**Chlamydomonas reinhardtii CHLRE_06g261800v5, Uncharacterized protein**

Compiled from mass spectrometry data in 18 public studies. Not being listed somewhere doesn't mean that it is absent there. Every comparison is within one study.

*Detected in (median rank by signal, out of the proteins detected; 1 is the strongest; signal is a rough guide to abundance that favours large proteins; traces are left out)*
- cultured cells | rank 810 of 2600 (17 studies, middle half 600 to 880)

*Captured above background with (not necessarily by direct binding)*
- uL5c-HA pull-down vs untagged control, both at 25 °C, in anti-HA pull-downs of plastid ribosomes (uL5c-HA) from Chlamydomonas reinhardtii CC-1690 cells vs anti-HA pull-downs from Chlamydomonas reinhardtii CC-1690 cells without HA-tagged protein: 8.4-fold (n=3)
- uL5c-HA pull-down vs untagged control, both after 15 min at 40 °C, in anti-HA pull-downs of plastid ribosomes (uL5c-HA) from Chlamydomonas reinhardtii CC-1690 cells vs anti-HA pull-downs from Chlamydomonas reinhardtii CC-1690 cells without HA-tagged protein: 6.4-fold (n=3)
- uL5c-HA pull-down vs untagged control, both after 180 min at 40 °C, in anti-HA pull-downs of plastid ribosomes (uL5c-HA) from Chlamydomonas reinhardtii CC-1690 cells vs anti-HA pull-downs from Chlamydomonas reinhardtii CC-1690 cells without HA-tagged protein: 20-fold (n=3)